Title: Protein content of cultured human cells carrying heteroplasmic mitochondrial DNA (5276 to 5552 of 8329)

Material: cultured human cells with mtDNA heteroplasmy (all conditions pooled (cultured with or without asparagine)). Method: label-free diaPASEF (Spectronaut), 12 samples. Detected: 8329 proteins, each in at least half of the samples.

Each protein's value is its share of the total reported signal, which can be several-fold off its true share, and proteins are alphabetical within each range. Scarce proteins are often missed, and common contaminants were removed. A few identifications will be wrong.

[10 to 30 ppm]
ACOT13 (Acyl-coenzyme A thioesterase 13) [Q9NPJ3]; ACY1 (Aminoacylase-1) [Q03154]; AFAP1L1 (Actin filament-associated protein 1-like 1) [Q8TED9]; AKT2 (non-specific serine/threonine protein kinase) [A0A0U4CQG9]; ALKBH2 (DNA oxidative demethylase ALKBH2) [Q6NS38]; ANAPC5 (Anaphase-promoting complex subunit 5) [Q9UJX4]; AP4M1 (AP-4 complex subunit mu-1) [O00189]; AP5B1 (AP-5 complex subunit beta-1) [Q2VPB7]; ARHGAP22 (Rho GTPase-activating protein 22) [Q7Z5H3]; ARHGAP23 (Rho GTPase-activating protein 23) [Q9P227]; ARHGAP35 (Rho GTPase-activating protein 35) [Q9NRY4]; ARK2N (Protein ARK2N) [Q96B23]; ARMH3 (Armadillo-like helical domain-containing protein 3) [Q5T2E6]; ARPIN (Arpin) [Q7Z6K5]; ASAH1 (Acid ceramidase) [Q13510].
ASF1B (Histone chaperone ASF1B) [Q9NVP2]; ATG101 (Autophagy-related protein 101) [Q9BSB4]; ATG12 (Ubiquitin-like protein ATG12) [O94817]; ATP7A (Copper-transporting ATPase 1) [Q04656]; ATP9B (Probable phospholipid-transporting ATPase IIB) [O43861]; ATRIP (ATR-interacting protein) [Q8WXE1]; AUH (Methylglutaconyl-CoA hydratase, mitochondrial) [Q13825]; B3KS41 (Spermatogenesis-associated protein 20); BAZ2B (Bromodomain adjacent to zinc finger domain protein 2B) [Q9UIF8]; BBS2 (Bardet-Biedl syndrome 2 protein homolog) [A0A804HHV5]; BCAR1 (Breast cancer anti-estrogen resistance protein 1) [P56945]; BCL7C (B-cell CLL/lymphoma 7 protein family member C) [Q8WUZ0]; BMPR1A (Bone morphogenetic protein receptor type-1A) [P36894]; BOK (Bcl-2-related ovarian killer protein) [Q9UMX3]; BRD1 (Bromodomain-containing protein 1) [O95696].
BRF1 (BRF1 RNA polymerase III transcription initiation factor subunit) [F8VWT8]; BTN3A3 (Butyrophilin subfamily 3 member A3) [O00478]; CASP3 (Caspase-3) [P42574]; CC2D1B (Coiled-coil and C2 domain-containing protein 1B) [Q5T0F9]; CDK11A (Cyclin-dependent kinase 11A) [Q9UQ88]; CDK16 (Cyclin-dependent kinase 16) [Q00536]; CDK18 (Cyclin-dependent kinase 18) [Q07002]; CDKN1A (Cyclin-dependent kinase inhibitor 1) [P38936]; CDR2L (Cerebellar degeneration-related protein 2-like) [Q86X02]; CENPN (Centromere protein N) [Q96H22]; CEP89 (Centrosomal protein of 89 kDa) [Q96ST8]; CERT1 (Ceramide transfer protein) [Q9Y5P4]; CETN3 (Centrin-3) [O15182]; CHCHD1 (Small ribosomal subunit protein mS37) [Q96BP2]; CHEK2 (Serine/threonine-protein kinase Chk2) [O96017].
CHSY1 (Chondroitin sulfate synthase 1) [Q86X52]; CIB1 (Calcium and integrin-binding protein 1) [Q99828]; CKB (Creatine kinase B-type) [P12277]; CKS2 (Cyclin-dependent kinases regulatory subunit 2) [P33552]; CLTCL1 (Clathrin heavy chain 2) [P53675]; CMSS1 (Protein CMSS1) [Q9BQ75]; CNOT8 (CCR4-NOT transcription complex subunit 8) [Q9UFF9]; COQ7 (5-demethoxyubiquinone hydroxylase, mitochondrial) [Q49A71]; COQ8A (Atypical kinase COQ8A, mitochondrial) [Q8NI60]; COX18 (Cytochrome c oxidase assembly protein COX18, mitochondrial) [Q8N8Q8]; CRADD (Death domain-containing protein CRADD) [P78560]; CSGALNACT2 (Chondroitin sulfate N-acetylgalactosaminyltransferase 2) [Q8N6G5]; CST3 (Cystatin-C) [P01034]; CTDSP2 (Carboxy-terminal domain RNA polymerase II polypeptide A small phosphatase 2) [O14595]; DAGLB (Diacylglycerol lipase-beta) [Q8NCG7].
DCP1A (mRNA-decapping enzyme 1A) [Q9NPI6]; DCP1B (mRNA-decapping enzyme 1B) [Q8IZD4]; DHRS3 (Short-chain dehydrogenase/reductase 3) [O75911]; DHX35 (Probable ATP-dependent RNA helicase DHX35) [Q9H5Z1]; DOK1 (Docking protein 1) [Q99704]; EAPP (E2F-associated phosphoprotein) [Q56P03]; ECHDC2 (Enoyl-CoA hydratase domain-containing protein 2, mitochondrial) [Q86YB7]; ECHDC3 (Enoyl-CoA hydratase domain-containing protein 3, mitochondrial) [Q96DC8]; ECT2 (Protein ECT2) [Q9H8V3]; EFNB2 (Ephrin-B2) [P52799]; EIF1AD (Probable RNA-binding protein EIF1AD) [Q8N9N8]; EIF2B3 (Translation initiation factor eIF2B subunit gamma) [Q9NR50]; EIF4ENIF1 (Eukaryotic translation initiation factor 4E transporter) [Q9NRA8]; EMSY (BRCA2-interacting transcriptional repressor EMSY) [Q7Z589]; ENTPD4 (Ectonucleoside triphosphate diphosphohydrolase 4) [Q9Y227].
EPB41L5 (Band 4.1-like protein 5) [Q9HCM4]; EPDR1 (Mammalian ependymin-related protein 1) [Q9UM22]; ERCC6 (DNA excision repair protein ERCC-6) [Q03468]; ERF (ETS domain-containing transcription factor ERF) [P50548]; EVC2 (Limbin) [Q86UK5]; EXOC6 (Exocyst complex component 6) [Q8TAG9]; FAM120C (Constitutive coactivator of PPAR-gamma-like protein 2) [Q9NX05]; FBXO28 (F-box only protein 28) [Q9NVF7]; FCHO2 (F-BAR domain only protein 2) [Q0JRZ9]; FLCN (Folliculin) [Q8NFG4]; GABPA (GA-binding protein alpha chain) [Q06546]; GALM (Galactose mutarotase) [Q96C23]; GAS2L3 (GAS2-like protein 3) [Q86XJ1]; GATAD1 (GATA zinc finger domain-containing protein 1) [Q8WUU5]; GATB (Glutamyl-tRNA(Gln) amidotransferase subunit B, mitochondrial) [O75879].
GCFC2 (Intron Large complex component GCFC2) [P16383]; GGA3 (ADP-ribosylation factor-binding protein GGA3) [Q9NZ52]; GJA1 (Gap junction alpha-1 protein) [P17302]; GLCE (D-glucuronyl C5-epimerase) [O94923]; GNG5 (Guanine nucleotide-binding protein G(I)/G(S)/G(O) subunit gamma-5) [P63218]; GPAT3 (Glycerol-3-phosphate acyltransferase 3) [Q53EU6]; GTF2A2 (Transcription initiation factor IIA subunit 2) [P52657]; GTF2IRD1 (General transcription factor II-I repeat domain-containing protein 1) [Q9UHL9]; HAUS2 (HAUS augmin-like complex subunit 2) [Q9NVX0]; HERPUD2 (Homocysteine-responsive endoplasmic reticulum-resident ubiquitin-like domain member 2 protein) [Q9BSE4]; HGSNAT (Heparan-alpha-glucosaminide N-acetyltransferase) [Q68CP4]; HIF1AN (Hypoxia-inducible factor 1-alpha inhibitor) [Q9NWT6]; HTT (Huntingtin) [P42858]; IBTK (Inhibitor of Bruton tyrosine kinase) [Q9P2D0]; IFITM2 (Interferon-induced transmembrane protein 2) [Q01629].
IFT25 (Intraflagellar transport protein 25 homolog) [Q9Y547]; IMPDH1 (Inosine-5'-monophosphate dehydrogenase 1) [P20839]; ING5 (Inhibitor of growth protein 5) [Q8WYH8]; INPP4A (Inositol polyphosphate-4-phosphatase type I A) [Q96PE3]; INPP4B (Inositol polyphosphate 4-phosphatase type II) [O15327]; ISCA2 (Iron-sulfur cluster assembly 2 homolog, mitochondrial) [Q86U28]; JAM3 (Junctional adhesion molecule C) [Q9BX67]; KATNAL1 (Katanin p60 ATPase-containing subunit A-like 1) [Q9BW62]; KCNN4 (Intermediate conductance calcium-activated potassium channel protein 4) [O15554]; KCTD12 (BTB/POZ domain-containing protein KCTD12) [Q96CX2]; KDM5C (Lysine-specific demethylase 5C) [P41229]; KEAP1 (Kelch-like ECH-associated protein 1) [Q14145]; KIAA1549 (UPF0606 protein KIAA1549) [Q9HCM3]; KIFC3 (Kinesin-like protein KIFC3) [Q9BVG8]; KXD1 (KxDL motif-containing protein 1) [Q9BQD3].
LARP6 (La-related protein 6) [Q9BRS8]; LETMD1 (LETM1 domain-containing protein 1) [Q6P1Q0]; LHFPL2 (LHFPL tetraspan subfamily member 2 protein) [Q6ZUX7]; LIMK2 (LIM domain kinase 2) [P53671]; LMBR1 (Limb region 1 protein homolog) [Q8WVP7]; LSM3 (U6 snRNA-associated Sm-like protein LSm3) [P62310]; MAP3K7 (Mitogen-activated protein kinase kinase kinase 7) [O43318]; MCRS1 (Microspherule protein 1) [Q96EZ8]; MEGF9 (Multiple epidermal growth factor-like domains protein 9) [Q9H1U4]; MITF (Microphthalmia-associated transcription factor) [O75030]; MLKL (Mixed lineage kinase domain-like protein) [Q8NB16]; MPI (Mannose-6-phosphate isomerase) [P34949]; MRPL3 (Large ribosomal subunit protein uL3m) [P09001]; MRPS33 (Small ribosomal subunit protein mS33) [Q9Y291]; MSTO1 (Protein misato homolog 1) [Q9BUK6].
MTERF4 (Transcription termination factor 4, mitochondrial) [Q7Z6M4]; MTG2 (Mitochondrial ribosome-associated GTPase 2) [Q9H4K7]; MTR (Methionine synthase) [Q99707]; NAA20 (N-alpha-acetyltransferase 20) [P61599]; NAB2 (NGFI-A-binding protein 2) [Q15742]; NDUFS5 (NADH dehydrogenase [ubiquinone] iron-sulfur protein 5) [O43920]; NFX1 (Transcriptional repressor NF-X1) [Q12986]; NFYA (Nuclear transcription factor Y subunit alpha) [P23511]; NHEJ1 (Non-homologous end-joining factor 1) [Q9H9Q4]; NIT1 (Deaminated glutathione amidase) [Q86X76]; NKAP (NF-kappa-B-activating protein) [Q8N5F7]; NME7 (Nucleoside diphosphate kinase homolog 7) [Q9Y5B8]; NPR2 (Atrial natriuretic peptide receptor 2) [P20594]; NSD2 (Histone-lysine N-methyltransferase NSD2) [O96028]; NSL1 (Kinetochore-associated protein NSL1 homolog) [Q96IY1].
NSUN4 (5-cytosine rRNA methyltransferase NSUN4) [Q96CB9]; OTULIN (Ubiquitin thioesterase otulin) [Q96BN8]; PALM2AKAP2 (PALM2-AKAP2 fusion protein) [Q9Y2D5]; PALMD (Palmdelphin) [Q9NP74]; PCGF2 (Polycomb group RING finger protein 2) [P35227]; PCIF1 (mRNA (2'-O-methyladenosine-N(6)-)-methyltransferase) [Q9H4Z3]; PHF21A (PHD finger protein 21A) [Q96BD5]; PIGL (N-acetylglucosaminyl-phosphatidylinositol de-N-acetylase) [Q9Y2B2]; PIP4K2A (Phosphatidylinositol 5-phosphate 4-kinase type-2 alpha) [P48426]; PITPNA (Phosphatidylinositol transfer protein alpha isoform) [Q00169]; PLEKHM2 (Pleckstrin homology domain-containing family M member 2) [Q8IWE5]; PLPP6 (Polyisoprenoid diphosphate/phosphate phosphohydrolase PLPP6) [Q8IY26]; PLXNA3 (Plexin-A3) [P51805]; PNPLA4 (Patatin-like phospholipase domain-containing protein 4) [P41247]; PORCN (Protein-serine O-palmitoleoyltransferase porcupine) [Q9H237].
POT1 (Protection of telomeres protein 1) [Q9NUX5]; PPP2R5A (Serine/threonine-protein phosphatase 2A 56 kDa regulatory subunit alpha isoform) [Q15172]; PRIM1 (DNA primase small subunit) [P49642]; PRKAB1 (5'-AMP-activated protein kinase subunit beta-1) [Q9Y478]; PSMD9 (26S proteasome non-ATPase regulatory subunit 9) [O00233]; PSME3IP1 (PSME3-interacting protein) [Q9GZU8]; PSMG2 (Proteasome assembly chaperone 2) [Q969U7]; PYGO2 (Pygopus homolog 2) [Q9BRQ0]; Q59E90 (Alpha-mannosidase); RAB20 (Ras-related protein Rab-20) [Q9NX57]; RAB27B (Ras-related protein Rab-27B) [O00194]; RAB43 (Ras-related protein Rab-43) [Q86YS6]; RB1CC1 (RB1-inducible coiled-coil protein 1) [Q8TDY2]; RBCK1 (RanBP-type and C3HC4-type zinc finger-containing protein 1) [Q9BYM8]; RBMX2 (RNA-binding motif protein, X-linked 2) [Q9Y388].
REEP1 (Receptor expression-enhancing protein) [A0A8I5KTX0]; REPIN1 (DNA-binding protein REPIN1) [Q9BWE0]; RETREG1 (Reticulophagy regulator 1) [Q9H6L5]; RFT1 (Man(5)GlcNAc(2)-PP-dolichol translocation protein RFT1) [Q96AA3]; RGS10 (Regulator of G-protein signaling 10) [O43665]; RILPL1 (RILP-like protein 1) [Q5EBL4]; RIPOR1 (Rho family-interacting cell polarization regulator 1) [Q6ZS17]; RNASEH2B (Ribonuclease H2 subunit B) [A0A2R8Y4S2]; RNF14 (E3 ubiquitin-protein ligase RNF14) [Q9UBS8]; RNF25 (E3 ubiquitin-protein ligase RNF25) [Q96BH1]; RPIA (Ribose-5-phosphate isomerase) [P49247]; RPP14 (Ribonuclease P protein subunit p14) [O95059]; RPS29 (Small ribosomal subunit protein uS14) [P62273]; RRM2B (Ribonucleoside-diphosphate reductase subunit M2 B) [Q7LG56]; RRP15 (RRP15-like protein) [Q9Y3B9].
RSBN1 (Lysine-specific demethylase 9) [Q5VWQ0]; RUNDC1 (RUN domain-containing protein 1) [Q96C34]; SAMD4B (Protein Smaug homolog 2) [Q5PRF9]; SBF2 (Myotubularin-related protein 13) [Q86WG5]; SDR39U1 (Epimerase family protein SDR39U1) [Q9NRG7]; SEL1L3 (Protein sel-1 homolog 3) [Q68CR1]; SEPTIN5 (Septin-5) [Q99719]; SERINC3 (Serine incorporator 3) [Q13530]; SHPRH (E3 ubiquitin-protein ligase SHPRH) [Q149N8]; SIKE1 (Suppressor of IKBKE 1) [Q9BRV8]; SIN3B (Paired amphipathic helix protein Sin3b) [O75182]; SIRT1 (NAD-dependent protein deacetylase sirtuin-1) [Q96EB6]; SIRT6 (NAD-dependent protein deacylase sirtuin-6) [Q8N6T7]; SIX3 (Homeobox protein SIX3) [O95343]; SLC10A7 (Sodium/bile acid cotransporter 7) [Q0GE19].
SLC26A2 (Sulfate transporter) [P50443]; SLC27A2 (Long-chain fatty acid transport protein 2) [O14975]; SLC50A1 (Sugar transporter SWEET1) [Q9BRV3]; SLC67A1 (Solute carrier family 67 member A1) [Q96BI1]; SMAP1 (Stromal membrane-associated protein 1) [Q8IYB5]; SMG6 (Telomerase-binding protein EST1A) [Q86US8]; SNUPN (Snurportin-1) [O95149]; SP3 (Transcription factor Sp3) [Q02447]; STAP2 (Signal-transducing adaptor protein 2) [Q9UGK3]; STK38 (Serine/threonine-protein kinase 38) [Q15208]; SUDS3 (Sin3 histone deacetylase corepressor complex component SDS3) [Q9H7L9]; SUPT7L (STAGA complex 65 subunit gamma) [O94864]; SURF2 (Surfeit locus protein 2) [Q15527]; SUV39H2 (Histone-lysine N-methyltransferase SUV39H2) [Q9H5I1]; SYAP1 (Synapse-associated protein 1) [Q96A49].
SYT11 (Synaptotagmin-11) [Q9BT88]; TACC3 (Transforming acidic coiled-coil-containing protein 3) [Q9Y6A5]; TAF3 (Transcription initiation factor TFIID subunit 3) [Q5VWG9]; TAF5 (Transcription initiation factor TFIID subunit 5) [Q15542]; TAF6L (TAF6-like RNA polymerase II p300/CBP-associated factor-associated factor 65 kDa subunit 6L) [Q9Y6J9]; TAMM41 (Phosphatidate cytidylyltransferase, mitochondrial) [Q96BW9]; TBC1D13 (TBC1 domain family member 13) [Q9NVG8]; TGFBR3 (Transforming growth factor beta receptor type 3) [Q03167]; THAP11 (THAP domain-containing protein 11) [Q96EK4]; TIMM21 (Mitochondrial import inner membrane translocase subunit Tim21) [Q9BVV7]; TMED8 (Protein TMED8) [Q6PL24]; TMEM19 (Transmembrane protein 19) [Q96HH6]; TMEM9B (Transmembrane protein 9B) [Q9NQ34]; TNIK (TRAF2 and NCK-interacting protein kinase) [Q9UKE5]; TONSL (Tonsoku-like protein) [Q96HA7].
TREX1 (Three-prime repair exonuclease 1) [Q9NSU2]; TRMU (Mitochondrial tRNA-specific 2-thiouridylase 1) [O75648]; TRPC4 (Short transient receptor potential channel 4) [Q9UBN4]; TRPM7 (Transient receptor potential cation channel subfamily M member 7) [Q96QT4]; TRPT1 (tRNA 2'-phosphotransferase 1) [Q86TN4]; TSC2 (Tuberin) [A0A1V1FWL6]; TSPYL1 (Testis-specific Y-encoded-like protein 1) [Q9H0U9]; TTI1 (TELO2-interacting protein 1 homolog) [O43156]; TUBGCP6 (Gamma-tubulin complex component 6) [Q96RT7]; UBL5 (Ubiquitin-like protein 5) [Q9BZL1]; UNC119B (Protein unc-119 homolog B) [A6NIH7]; UNC93B1 (Protein unc-93 homolog B1) [Q9H1C4]; USP4 (Ubiquitin carboxyl-terminal hydrolase 4) [Q13107]; USP40 (Ubiquitin specific peptidase 40) [A0A7I2YQ75]; USP46 (Ubiquitin carboxyl-terminal hydrolase 46) [P62068].
UTP23 (rRNA-processing protein UTP23 homolog) [Q9BRU9]; VSIR (V-type immunoglobulin domain-containing suppressor of T-cell activation) [Q9H7M9]; WASH (Actin nucleation promoting factor) [A9QQ22]; WDHD1 (WD repeat and HMG-box DNA-binding protein 1) [O75717]; WDR47 (WD repeat-containing protein 47) [O94967]; WLS (Protein wntless homolog) [Q5T9L3]; WWC2 (Protein WWC2) [Q6AWC2]; WWTR1 (WW domain-containing transcription regulator protein 1) [Q9GZV5]; XYLT2 (Xylosyltransferase 2) [Q9H1B5]; ZBTB4 (Zinc finger and BTB domain-containing protein 4) [Q9P1Z0]; ZBTB40 (Zinc finger and BTB domain-containing protein 40) [Q9NUA8]; ZBTB43 (Zinc finger and BTB domain-containing protein 43) [O43298]; ZBTB7A (Zinc finger and BTB domain-containing protein 7A) [O95365]; ZDHHC6 (Palmitoyltransferase ZDHHC6) [Q9H6R6]; ZFAND2B (AN1-type zinc finger protein 2B) [Q8WV99].
ZHX3 (Zinc fingers and homeoboxes protein 3) [Q9H4I2]; ZNF143 (Zinc finger protein 143) [P52747]; ZNF384 (Zinc finger protein 384) [Q8TF68]; ZNF462 (Zinc finger protein 462) [Q96JM2]; ZNF574 (Zinc finger protein 574) [Q6ZN55]; ZNFX1 (NFX1-type zinc finger-containing protein 1) [Q9P2E3]; ZZEF1 (Zinc finger ZZ-type and EF-hand domain-containing protein 1) [O43149].